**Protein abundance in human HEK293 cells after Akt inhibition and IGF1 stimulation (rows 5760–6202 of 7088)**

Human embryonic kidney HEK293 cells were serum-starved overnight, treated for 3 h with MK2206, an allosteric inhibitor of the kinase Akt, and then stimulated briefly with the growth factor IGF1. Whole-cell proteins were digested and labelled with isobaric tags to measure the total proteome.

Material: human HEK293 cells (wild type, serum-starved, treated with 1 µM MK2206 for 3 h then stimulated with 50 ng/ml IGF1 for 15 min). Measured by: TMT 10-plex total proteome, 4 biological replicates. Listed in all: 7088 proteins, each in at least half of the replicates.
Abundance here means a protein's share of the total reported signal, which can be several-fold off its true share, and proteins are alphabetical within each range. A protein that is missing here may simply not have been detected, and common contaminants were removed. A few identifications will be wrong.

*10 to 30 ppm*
Symbol,Name
ABCB8,Mitochondrial potassium channel ATP-binding subunit
ABHD12,Lysophosphatidylserine lipase ABHD12
ACOX3,Peroxisomal acyl-coenzyme A oxidase 3
ACTMAP,Actin maturation protease
AGO3,Protein argonaute-3
AGPAT1,1-acyl-sn-glycerol-3-phosphate acyltransferase alpha
AKAP5,A-kinase anchor protein 5
AKT1S1,Proline-rich AKT1 substrate 1
ALG11,"GDP-Man:Man(3)GlcNAc(2)-PP-Dol alpha-1,2-mannosyltransferase"
AMBRA1,Activating molecule in BECN1-regulated autophagy protein 1
AMOTL2,Angiomotin-like protein 2
ANAPC16,Anaphase-promoting complex subunit 16
ANGEL2,Protein angel homolog 2
ANK1,Ankyrin-1
ANKRD27,Ankyrin repeat domain-containing protein 27
ANKRD50,Ankyrin repeat domain-containing protein 50
AP1AR,AP-1 complex-associated regulatory protein
AP5Z1,AP-5 complex subunit zeta-1
APEX2,DNA-(apurinic or apyrimidinic site) endonuclease 2
ARHGAP19,Rho GTPase-activating protein 19
ARHGAP8,Rho GTPase-activating protein 8
ARRB1,Beta-arrestin-1
ARV1,Protein ARV1
ASAP2,"Arf-GAP with SH3 domain, ANK repeat and PH domain-containing protein 2"
ASRGL1,Isoaspartyl peptidase/L-asparaginase
ATF3,Cyclic AMP-dependent transcription factor ATF-3
ATG13,Autophagy-related protein 13
ATG2A,Autophagy-related protein 2 homolog A
ATL1,Atlastin-1
ATP13A2,Polyamine-transporting ATPase 13A2
ATP6V0C,V-type proton ATPase 16 kDa proteolipid subunit c
ATP7A,Copper-transporting ATPase 1
ATP7B,Copper-transporting ATPase 2
BAG1,BAG family molecular chaperone regulator 1
BARD1,BRCA1-associated RING domain protein 1
BCL7B,B-cell CLL/lymphoma 7 protein family member B
BCL9,B-cell CLL/lymphoma 9 protein
BLOC1S6,Biogenesis of lysosome-related organelles complex 1 subunit 6
BLVRB,Flavin reductase (NADPH)
BORCS7,BLOC-1-related complex subunit 7
C18orf21,UPF0711 protein C18orf21
C1orf122,Uncharacterized protein C1orf122
C2CD2,C2 domain-containing protein 2
C3orf38,Uncharacterized protein C3orf38
C9orf72,Guanine nucleotide exchange factor C9orf72
CABLES1,CDK5 and ABL1 enzyme substrate 1
CCDC102A,Coiled-coil domain-containing protein 102A
CCDC71,Coiled-coil domain-containing protein 71
CCDC71L,Coiled-coil domain-containing protein 71L
CCHCR1,Coiled-coil alpha-helical rod protein 1
CD58,Lymphocyte function-associated antigen 3
CD99,CD99 antigen
CDC6,Cell division control protein 6 homolog
CDX2/CDX1/CDX4,Homeobox protein CDX-2
CENPK,Centromere protein K
CENPS,Centromere protein S
CEP152,Centrosomal protein of 152 kDa
CEP192,Centrosomal protein of 192 kDa
CEP85L,Centrosomal protein of 85 kDa-like
CHMP4A,Charged multivesicular body protein 4a
CHMP4C,Charged multivesicular body protein 4c
CHN1,N-chimaerin
CIC,Protein capicua homolog
CIR1,Corepressor interacting with RBPJ 1
COA1,Cytochrome c oxidase assembly factor 1 homolog
COMMD6,COMM domain-containing protein 6
COX11,"Cytochrome c oxidase assembly protein COX11, mitochondrial"
COX16,"Cytochrome c oxidase assembly protein COX16 homolog, mitochondrial"
CPE,Carboxypeptidase E
CPT1A,"Carnitine O-palmitoyltransferase 1, liver isoform"
CRIPT,Cysteine-rich PDZ-binding protein
CRYL1,Lambda-crystallin homolog
CTIF,CBP80/20-dependent translation initiation factor
CTSZ,Cathepsin Z
CWC25,Pre-mRNA-splicing factor CWC25 homolog
CYB5R4,Cytochrome b5 reductase 4
CYBC1,Cytochrome b-245 chaperone 1
CYTH1,Cytohesin-1
DAB2IP,Disabled homolog 2-interacting protein
DCAF10,DDB1- and CUL4-associated factor 10
DCAF11,DDB1- and CUL4-associated factor 11
DCAF5,DDB1- and CUL4-associated factor 5
DCLRE1A,DNA cross-link repair 1A protein
DDA1,DET1- and DDB1-associated protein 1
DDX19B,ATP-dependent RNA helicase DDX19B
DENND2A,DENN domain-containing protein 2A
DEPDC1,DEP domain-containing protein 1A
DEPDC5,GATOR1 complex protein DEPDC5
DEPTOR,DEP domain-containing mTOR-interacting protein
DGLUCY,"D-glutamate cyclase, mitochondrial"
DHRS13,Dehydrogenase/reductase SDR family member 13
DIPK1B,Divergent protein kinase domain 1B
DMD,Dystrophin
DNA2,DNA replication ATP-dependent helicase/nuclease DNA2
DNAH1,Dynein axonemal heavy chain 1
DNAJC16,DnaJ homolog subfamily C member 16
DNAJC24,DnaJ homolog subfamily C member 24
DNMT3B,DNA (cytosine-5)-methyltransferase 3B
DOCK4,Dedicator of cytokinesis protein 4
DPYSL4,Dihydropyrimidinase-related protein 4
DVL1/DVL1P1,Segment polarity protein dishevelled homolog DVL-1
DYNC2LI1,Cytoplasmic dynein 2 light intermediate chain 1
EAPP,E2F-associated phosphoprotein
EEIG2,EEIG family member 2
EEPD1,Endonuclease/exonuclease/phosphatase family domain-containing protein 1
EFNA5,Ephrin-A5
EIF1AD,Probable RNA-binding protein EIF1AD
EIF4E3,Eukaryotic translation initiation factor 4E type 3
ELOVL5,Very long chain fatty acid elongase 5
EMC9,ER membrane protein complex subunit 9
EOGT,EGF domain-specific O-linked N-acetylglucosamine transferase
ERAP1,Endoplasmic reticulum aminopeptidase 1
ERCC8,DNA excision repair protein ERCC-8
EXTL3,Exostosin-like 3
FAM135A,Protein FAM135A
FAM204A,Protein FAM204A
FAM83D,Protein FAM83D
FBXL3,F-box/LRR-repeat protein 3
FBXO28,F-box only protein 28
FBXO38,F-box only protein 38
FBXO4,F-box only protein 4
FBXO9,F-box only protein 9
FEM1A,Protein fem-1 homolog A
FEM1B,Protein fem-1 homolog B
FER,Tyrosine-protein kinase Fer
FGF2,Fibroblast growth factor 2
FGFR1OP2,FGFR1 oncogene partner 2
FIG4,Polyphosphoinositide phosphatase
FKRP,Ribitol 5-phosphate transferase FKRP
FOXF2,Forkhead box protein F2
FOXP1,Forkhead box protein P1
FOXRED2,FAD-dependent oxidoreductase domain-containing protein 2
GAP43,Neuromodulin
GATC,"Glutamyl-tRNA(Gln) amidotransferase subunit C, mitochondrial"
GCA,Grancalcin
GET1,Guided entry of tail-anchored proteins factor 1
GLI3,Transcriptional activator GLI3
GORAB,RAB6-interacting golgin
GPAT3,Glycerol-3-phosphate acyltransferase 3
GPX4,Phospholipid hydroperoxide glutathione peroxidase GPX4
GRAMD1A,Protein Aster-A
GTPBP8,GTP-binding protein 8
H2AC21,Histone H2A type 2-B
HASPIN,Serine/threonine-protein kinase haspin
HDHD3,Haloacid dehalogenase-like hydrolase domain-containing protein 3
HOXA10,Homeobox protein Hox-A10
HOXA11,Homeobox protein Hox-A11
HOXD13,Homeobox protein Hox-D13
HPS5,BLOC-2 complex member HPS5
HS6ST2,Heparan-sulfate 6-O-sulfotransferase 2
HSD17B7,3-keto-steroid reductase/17-beta-hydroxysteroid dehydrogenase 7
HSPA6,Heat shock 70 kDa protein 6
ILRUN,Protein ILRUN
ING1,Inhibitor of growth protein 1
ING3,Inhibitor of growth protein 3
ING4,Inhibitor of growth protein 4
INIP,SOSS complex subunit C
INPP5A,Inositol polyphosphate-5-phosphatase A
IRAK4,Interleukin-1 receptor-associated kinase 4
ITPRIP,"Inositol 1,4,5-trisphosphate receptor-interacting protein"
KAT5,Histone acetyltransferase KAT5
KBTBD11,Kelch repeat and BTB domain-containing protein 11
KBTBD4,Kelch repeat and BTB domain-containing protein 4
KIF16B,Kinesin-like protein KIF16B
KLHL22,Kelch-like protein 22
KLHL7,Kelch-like protein 7
KLRG2,Killer cell lectin-like receptor subfamily G member 2
KPNA5,Importin subunit alpha-6
KRAS,GTPase KRas
KXD1,KxDL motif-containing protein 1
LAMB2,Laminin subunit beta-2
LARP1B,La-related protein 1B
LCMT2,tRNA wybutosine-synthesizing protein 4
LDAF1,Lipid droplet assembly factor 1
LDAH,Lipid droplet-associated hydrolase
LGALSL,Galectin-related protein
LIPT2,"Octanoyl-[acyl-carrier-protein]:protein N-octanoyltransferase LIPT2, mitochondrial"
LMBRD1,Lysosomal cobalamin transport escort protein LMBD1
LPCAT3,Lysophospholipid acyltransferase 5
LPGAT1,Acyl-CoA:lysophosphatidylglycerol acyltransferase 1
LRIF1,Ligand-dependent nuclear receptor-interacting factor 1
LRIG1,Leucine-rich repeats and immunoglobulin-like domains protein 1
MAD2L1BP,MAD2L1-binding protein
MAFG/MAFF/MAFK,Transcription factor MafG
MANBAL,Protein MANBAL
MAP1LC3B/MAP1LC3B2/MAP1LC3A,Microtubule-associated protein 1 light chain 3 beta
MAP3K5,Mitogen-activated protein kinase kinase kinase 5
MAPK7,Mitogen-activated protein kinase 7
MARCHF5,E3 ubiquitin-protein ligase MARCHF5
MARVELD1,MARVEL domain-containing protein 1
MB21D2,Nucleotidyltransferase MB21D2
MEAK7,MTOR-associated protein MEAK7
MEIS1,Homeobox protein Meis1
METTL15,12S rRNA N(4)-cytidine methyltransferase METTL15
METTL8,"tRNA N(3)-cytidine methyltransferase METTL8, mitochondrial"
MGAT1,"Alpha-1,3-mannosyl-glycoprotein 2-beta-N-acetylglucosaminyltransferase"
Mgu,Uroporphyrinogen-III synthase
MIER3,Mesoderm induction early response protein 3
MLXIP,MLX-interacting protein
MMACHC,Cyanocobalamin reductase / alkylcobalamin dealkylase
MNX1,Motor neuron and pancreas homeobox protein 1
MOXD1,DBH-like monooxygenase protein 1
MPP7,MAGUK p55 subfamily member 7
MPZL1,Myelin protein zero-like protein 1
MRFAP1,MORF4 family-associated protein 1
MRPS33,Small ribosomal subunit protein mS33
MRS2,"Magnesium transporter MRS2 homolog, mitochondrial"
MSANTD2,Myb/SANT-like DNA-binding domain-containing protein 2
MSL2,E3 ubiquitin-protein ligase MSL2
MSL3/MSL3B,MSL complex subunit 3
MSMO1,Methylsterol monooxygenase 1
MT-ND2/TXK,NADH-ubiquinone oxidoreductase chain 2
MTBP,Mdm2-binding protein
MTERF1,"Transcription termination factor 1, mitochondrial"
MTERF2,"Transcription termination factor 2, mitochondrial"
MTIF3,"Translation initiation factor IF-3, mitochondrial"
MTRF1L,"Peptide chain release factor 1-like, mitochondrial"
MTSS2,Protein MTSS 2
N4BP2L2,NEDD4-binding protein 2-like 2
N4BP3,NEDD4-binding protein 3
NAT1,Arylamine N-acetyltransferase 1
NDUFAF5,"Arginine-hydroxylase NDUFAF5, mitochondrial"
NDUFAF6,"NADH dehydrogenase (ubiquinone) complex I, assembly factor 6"
NDUFB11,"NADH dehydrogenase [ubiquinone] 1 beta subcomplex subunit 11, mitochondrial"
NEBL,Nebulette
NES,Nestin
NET1,Neuroepithelial cell-transforming gene 1 protein
NFATC1,"Nuclear factor of activated T-cells, cytoplasmic 1"
NFIX,Nuclear factor 1 X-type
NOMO1,BOS complex subunit NOMO1
NOVA1,RNA-binding protein Nova-1
NPHP3,Nephrocystin-3
NR2F6,Nuclear receptor subfamily 2 group F member 6
NUDT6,Nucleoside diphosphate-linked moiety X motif 6
NUS1,Dehydrodolichyl diphosphate synthase complex subunit NUS1
OCLN,Occludin
OGFOD3,2-oxoglutarate and iron-dependent oxygenase domain-containing protein 3
OTUD5,OTU domain-containing protein 5
PCGF6,Polycomb group RING finger protein 6
PDE10A,"cAMP and cAMP-inhibited cGMP 3',5'-cyclic phosphodiesterase 10A"
PDK2,"[Pyruvate dehydrogenase (acetyl-transferring)] kinase isozyme 2, mitochondrial"
PDZD11,PDZ domain-containing protein 11
PDZD8,PDZ domain-containing protein 8
PET100,"Protein PET100 homolog, mitochondrial"
PEX16,Peroxisomal membrane protein PEX16
PHC1,Polyhomeotic-like protein 1
PIAS2,E3 SUMO-protein ligase PIAS2
PIEZO1,Piezo-type mechanosensitive ion channel component 1
PITX2,Pituitary homeobox 2
PKD2,Polycystin-2
PLA2G4A,Cytosolic phospholipase A2
PLEKHG3,Pleckstrin homology domain-containing family G member 3
PNPLA2,Patatin-like phospholipase domain-containing protein 2
POLR3H,DNA-directed RNA polymerase III subunit RPC8
PON2,Serum paraoxonase/arylesterase 2
PPM1H,Protein phosphatase 1H
PPP2R3B,Serine/threonine-protein phosphatase 2A regulatory subunit B'' subunit beta
PPP3CC,Serine/threonine-protein phosphatase 2B catalytic subunit gamma isoform
PRKD1,Serine/threonine-protein kinase D1
PROSER1,Proline and serine-rich protein 1
PRPH,Peripherin
PTPMT1,Phosphatidylglycerophosphatase and protein-tyrosine phosphatase 1
PTTG1IP,Pituitary tumor-transforming gene 1 protein-interacting protein
PUS10,tRNA pseudouridine synthase Pus10
PUSL1,tRNA pseudouridine synthase-like 1
PXK,PX domain-containing protein kinase-like protein
PXMP2,Peroxisomal membrane protein 2
R3HDM4,R3H domain-containing protein 4
RABL2B/RABL2A,Rab-like protein 2B
RALGPS2,Ras-specific guanine nucleotide-releasing factor RalGPS2
RAPGEF1,Rap guanine nucleotide exchange factor 1
RBM20,RNA-binding protein 20
RBM23,Probable RNA-binding protein 23
RBPMS,RNA-binding protein with multiple splicing
RC3H1,Roquin-1
RCOR2,REST corepressor 2
RLIM,E3 ubiquitin-protein ligase RLIM
RMC1,Regulator of MON1-CCZ1 complex
ROGDI,Protein rogdi homolog
RPP21,Ribonuclease P protein subunit p21
RWDD3,RWD domain-containing protein 3
SAP30L,Histone deacetylase complex subunit SAP30L
SAR1B,Small COPII coat GTPase SAR1B
SC5D,Lathosterol oxidase
SCAP,Sterol regulatory element-binding protein cleavage-activating protein
SCYL3,Protein-associating with the carboxyl-terminal domain of ezrin
SEC22A,Vesicle-trafficking protein SEC22a
SECISBP2,Selenocysteine insertion sequence-binding protein 2
SETD1B,Histone-lysine N-methyltransferase SETD1B
SGSH,N-sulphoglucosamine sulphohydrolase
SH2D4A,SH2 domain-containing protein 4A
SIGMAR1,Sigma non-opioid intracellular receptor 1
SIKE1,Suppressor of IKBKE 1
SIPA1L1,Signal-induced proliferation-associated 1-like protein 1
SIRT5,"NAD-dependent protein deacylase sirtuin-5, mitochondrial"
SLC20A1,Sodium-dependent phosphate transporter 1
SLC25A16,Solute carrier family 25 member 16
SLC29A1,Equilibrative nucleoside transporter 1
SLC2A1,"Solute carrier family 2, facilitated glucose transporter member 1"
SLC30A7,Zinc transporter 7
SLC38A7,Sodium-coupled neutral amino acid transporter 7
SLC4A7,Sodium bicarbonate cotransporter 3
SMIM12,Small integral membrane protein 12
SMPDL3A,Cyclic GMP-AMP phosphodiesterase SMPDL3A
SNAPC1,snRNA-activating protein complex subunit 1
SNRNP48,U11/U12 small nuclear ribonucleoprotein 48 kDa protein
SNTB1,Beta-1-syntrophin
SNX17,Sorting nexin-17
SNX25,Sorting nexin-25
SNX33,Sorting nexin-33
SORBS1,Sorbin and SH3 domain-containing protein 1
SP2,Transcription factor Sp2
SPICE1,Spindle and centriole-associated protein 1
SPTBN5,"Spectrin beta chain, non-erythrocytic 5"
SQSTM1,Sequestosome-1
SRF,Serum response factor
SS18L1,Calcium-responsive transactivator
STK33,Serine/threonine-protein kinase 33
STX8,Syntaxin-8
SULT1A1/SULT1A2,Sulfotransferase 1A1
SUV39H1,Histone-lysine N-methyltransferase SUV39H1
TADA1,Transcriptional adapter 1
TAF1B,TATA box-binding protein-associated factor RNA polymerase I subunit B
TAF1C,TATA box-binding protein-associated factor RNA polymerase I subunit C
TAF3,Transcription initiation factor TFIID subunit 3
TAPBP,Tapasin
TASOR2,Protein TASOR 2
TATDN2,3'-5' RNA nuclease TATDN2
TBC1D12,TBC1 domain family member 12
TBCK,TBC domain-containing protein kinase-like protein
TBPL1,TATA box-binding protein-like 1
TCEAL4,Transcription elongation factor A protein-like 4
TCF12,Transcription factor 12
THAP11,THAP domain-containing protein 11
THNSL1,Threonine synthase-like 1
TIMM10,Mitochondrial import inner membrane translocase subunit Tim10
TIMM10B,Mitochondrial import inner membrane translocase subunit Tim10 B
TIMM8A,Mitochondrial import inner membrane translocase subunit Tim8 A
TM9SF1,Transmembrane 9 superfamily member 1
TMEM120A,Transmembrane protein 120A
TMEM237,Transmembrane protein 237
TMEM63B,Mechanosensitive cation channel TMEM63B
TMEM70,"Transmembrane protein 70, mitochondrial"
TPD52L1,Tumor protein D53
TRAF3,TNF receptor-associated factor 3
TRAM1,Translocating chain-associated membrane protein 1
TRAPPC10,Trafficking protein particle complex subunit 10
TRIM44,Tripartite motif-containing protein 44
TRPT1,tRNA 2'-phosphotransferase 1
TSC22D2,TSC22 domain family protein 2
TSC22D4,TSC22 domain family protein 4
TTC7A,Tetratricopeptide repeat protein 7A
TYRO3,Tyrosine-protein kinase receptor TYRO3
TYW1/TYW1B,S-adenosyl-L-methionine-dependent tRNA 4-demethylwyosine synthase TYW1
TYW5,tRNA wybutosine-synthesizing protein 5
UBAP1,Ubiquitin-associated protein 1
UBE2F,NEDD8-conjugating enzyme UBE2F
UBE2R2,Ubiquitin-conjugating enzyme E2 R2
UBR3,E3 ubiquitin-protein ligase UBR3
ULK3,Serine/threonine-protein kinase ULK3
UNC119,Protein unc-119 homolog A
UNC13B,Protein unc-13 homolog B
UPRT,Uracil phosphoribosyltransferase homolog
USH1C,Harmonin
USP37,Ubiquitin carboxyl-terminal hydrolase 37
VMA22,Vacuolar ATPase assembly protein VMA22
VPS37B,Vacuolar protein sorting-associated protein 37B
WDR13,WD repeat-containing protein 13
WDR37,WD repeat-containing protein 37
WNK3,Serine/threonine-protein kinase WNK3
WWP1,NEDD4-like E3 ubiquitin-protein ligase WWP1
XPA,DNA repair protein complementing XP-A cells
YIF1B,Protein YIF1B
YIPF6,Protein YIPF6
ZBTB14,Zinc finger and BTB domain-containing protein 14
ZBTB40,Zinc finger and BTB domain-containing protein 40
ZC3H3,Zinc finger CCCH domain-containing protein 3
ZFP1,Zinc finger protein 1 homolog
ZFYVE21,Zinc finger FYVE domain-containing protein 21
ZMYND11,Zinc finger MYND domain-containing protein 11
ZNF195,Zinc finger protein 195
ZNF260,Zinc finger protein 260
ZNF280D,Zinc finger protein 280D
ZNF302,Zinc finger protein 302
ZNF316,Zinc finger protein 316
ZNF507,Zinc finger protein 507
ZNF618,Zinc finger protein 618
ZNF624/ZNF322/ZNF544,Zinc finger protein 624
ZNF639,Zinc finger protein 639
ZNF652,Zinc finger protein 652
ZNF668,Zinc finger protein 668
ZNF724/ZNF85/ZNF98/…,Zinc finger protein 724
ZNFX1,NFX1-type zinc finger-containing protein 1

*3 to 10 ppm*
Gene name,Description
ADAM22,Disintegrin and metalloproteinase domain-containing protein 22
AFAP1,Actin filament-associated protein 1
AP4E1,AP-4 complex subunit epsilon-1
ARG2,"Arginase-2, mitochondrial"
C19orf25,UPF0449 protein C19orf25
CLDND1,Claudin domain-containing protein 1
CPEB4,Cytoplasmic polyadenylation element-binding protein 4
CROT,Peroxisomal carnitine O-octanoyltransferase
CYLD,Ubiquitin carboxyl-terminal hydrolase CYLD
DZIP3,E3 ubiquitin-protein ligase DZIP3
ENPP4,Bis(5'-adenosyl)-triphosphatase ENPP4
ERG28,Ergosterol biosynthetic protein 28 homolog
FAM193A,Protein FAM193A
FAM20B,Glycosaminoglycan xylosylkinase
FBRSL1,Fibrosin-1-like protein
FUT8,"Alpha-(1,6)-fucosyltransferase"
GLCCI1,Glucocorticoid-induced transcript 1 protein
GLCE,D-glucuronyl C5-epimerase
GPBP1L1,Vasculin-like protein 1
GPX1,Glutathione peroxidase 1
HSPA1L,Heat shock 70 kDa protein 1-like
INO80C,INO80 complex subunit C
IQSEC2,IQ motif and SEC7 domain-containing protein 2
KATNAL1,Katanin p60 ATPase-containing subunit A-like 1
MUTYH,Adenine DNA glycosylase
NAA38,"N-alpha-acetyltransferase 38, NatC auxiliary subunit"
NOCT,Nocturnin
OTULINL,Inactive ubiquitin thioesterase OTULINL
PCYOX1L,Prenylcysteine oxidase 1-like
PIP4K2A,Phosphatidylinositol 5-phosphate 4-kinase type-2 alpha
PJA2,E3 ubiquitin-protein ligase Praja-2
POC5,Centrosomal protein POC5
PRNP,Major prion protein
Q6ZSR9,Uncharacterized protein FLJ45252
RNF138,E3 ubiquitin-protein ligase RNF138
RNPC3,RNA-binding region-containing protein 3
RPGR,X-linked retinitis pigmentosa GTPase regulator
RUSF1,RUS family member 1
SH3KBP1,SH3 domain-containing kinase-binding protein 1
SIL1,Nucleotide exchange factor SIL1
SMIM13,Small integral membrane protein 13
SRR,Serine racemase
STARD3,StAR-related lipid transfer protein 3
TBC1D7,TBC1 domain family member 7
TBL1X/TBL1Y,F-box-like/WD repeat-containing protein TBL1X
TM2D3,TM2 domain-containing protein 3
TMEM131L,Transmembrane protein 131-like
WDR54,WD repeat-containing protein 54
ZBTB34,Zinc finger and BTB domain-containing protein 34
ZSCAN25,Zinc finger and SCAN domain-containing protein 25